Title: Iqgap2 (IQ motif containing GTPase activating protein 2), Rattus norvegicus

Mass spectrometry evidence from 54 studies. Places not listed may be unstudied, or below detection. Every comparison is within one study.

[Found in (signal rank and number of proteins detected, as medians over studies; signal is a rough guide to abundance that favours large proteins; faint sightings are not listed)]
- INS-1E cells [no. 230 of 10000 (1 study)]
- submandibular gland [no. 350 of 4700 (1 study)]
- liver [no. 420 of 3500 (9 studies, middle half 160 to 630)]
- glomerulus [no. 600 of 6200 (1 study)]
- ependymal cells [no. 260 of 1100 (1 study)]
- colon [no. 420 of 1800 (1 study)]
- primary hepatocytes [no. 480 of 2200 (1 study)]
- bone marrow mesenchymal stromal cells [no. 880 of 7300 (1 study)]
- neurointermediate lobe of pituitary [no. 900 of 7400 (2 studies, 800 to 1000)]
- liver microtissues [no. 340 of 880 (1 study)]
- heart primordium [no. 990 of 7200 (1 study)]
- urine [no. 540 of 1900 (1 study)]
- kidney tubules [no. 1100 of 5900 (1 study)]
- thymus [no. 920 of 3800 (1 study)]
- PC12 cells [no. 1000 of 3700 (2 studies, 57 to 1900)]
- ovary [no. 800 of 2400 (1 study)]
- kidney [no. 1400 of 6200 (4 studies, 890 to 1600)]
- cochlea [no. 810 of 2000 (1 study)]
- Sertoli cells [no. 1200 of 4400 (1 study)]
- primitive heart tube [no. 1600 of 7100 (1 study)]
- prostate [no. 1200 of 3900 (1 study)]
- NR8383 cells [no. 1600 of 6000 (1 study)]
- hippocampus [no. 1600 of 4800 (7 studies, 730 to 4100)]
- heart [no. 1900 of 6500 (2 studies, 1800 to 1900)]
- skeletal muscle [no. 1600 of 3400 (1 study)]
- frontal cortex [no. 2200 of 5800 (2 studies, 1500 to 2900)]
- cerebellar white matter [no. 2100 of 4900 (1 study)]
- lung [no. 2700 of 7600 (2 studies, 2300 to 3000)]
- nucleus accumbens [no. 2400 of 5900 (2 studies, 1500 to 3200)]
- testis [no. 2400 of 5600 (1 study)]
- trigeminal ganglion [no. 2300 of 4800 (1 study)]
- heart left ventricle [no. 2000 of 3300 (1 study)]
- right ventricle [no. 2700 of 5300 (1 study)]
- left ventricle [no. 2800 of 5400 (1 study)]
- spinal cord [no. 3400 of 6900 (2 studies, 3300 to 3600)]
- INS-1 cells [no. 3000 of 5000 (1 study)]
- cerebellum molecular layer [no. 3000 of 5100 (1 study)]
- medial prefrontal cortex [no. 2900 of 4500 (1 study)]
- right atrium [no. 3300 of 5700 (1 study)]
- left atrium [no. 3300 of 5600 (1 study)]
- cortical neurons [no. 3200 of 4700 (1 study)]

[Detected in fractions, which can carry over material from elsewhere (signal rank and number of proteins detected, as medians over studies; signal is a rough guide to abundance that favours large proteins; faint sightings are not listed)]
- INS-1E cells, cytoplasm [no. 110 of 6800 (1 study)]
- INS-1E cells, membranes [no. 520 of 9300 (1 study)]
- INS-1E cells, nucleus [no. 1300 of 9300 (1 study)]
- frontal cortex, synaptosomes [no. 1600 of 6700 (1 study)]
- liver, microsomes [no. 1600 of 5400 (1 study)]

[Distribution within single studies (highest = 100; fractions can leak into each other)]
- kidney 100, skeletal muscle 65, testis 39, lung 25
- fractions of INS-1E cells: cytoplasm 100, whole 40, membranes 17, nucleus 8

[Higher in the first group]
- neonatal rat ventricular myocytes in culture; Tbx18 transduction vs GFP transduction: 1.5-fold (n=5)

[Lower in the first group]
- colonic epithelial cells isolated from male Wistar Munich rats; bile acid diet (1% w/w, 10 days) vs control diet: 1.4-fold (n=5)
- hippocampus of 8.5-month-old male rats; NHE6 knockout vs wild type: 1.6-fold (n=7)

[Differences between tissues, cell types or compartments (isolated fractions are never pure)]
- femoral bone tissue of rats; defect callus with scaffold vs contralateral bone, diabetic rats, 21 days: 1.6-fold lower (n=4)
- Rattus norvegicus INS-1E cells; cytoplasm vs total lysate: 1.9-fold higher (n=3)
- Rattus norvegicus INS-1E cells; membrane fraction vs total lysate: 2.7-fold lower (n=3)
- Rattus norvegicus INS-1E cells; nucleus vs total lysate: 5-fold lower (n=3)
- Rattus norvegicus; kidney vs liver: 1.8-fold lower (n=3)
- Rattus norvegicus; tubules vs glomeruli, after ex vivo perifusion: 2.2-fold lower (n=3)
- Rattus norvegicus; lung vs kidney: 4.1-fold lower (n=4)
- heart tissue of rats; right atrium vs right ventricle: 1.6-fold lower (n=3)
- Rattus norvegicus; testis vs kidney: 2.5-fold lower (n=4)
- Rattus norvegicus; testis vs liver: 3.2-fold lower (n=3)